**OsJ_25435 – Peptidase A1 domain-containing protein, Oryza sativa**

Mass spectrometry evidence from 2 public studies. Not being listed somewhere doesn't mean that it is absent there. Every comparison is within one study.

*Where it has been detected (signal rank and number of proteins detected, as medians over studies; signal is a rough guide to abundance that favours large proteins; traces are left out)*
leaf: rank 990 of 7700 (2 studies, 550 to 1400)
seed: rank 3200 of 6000 (1 study)

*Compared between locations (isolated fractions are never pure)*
seed vs leaf — Oryza sativa — 3.2× lower (n=3)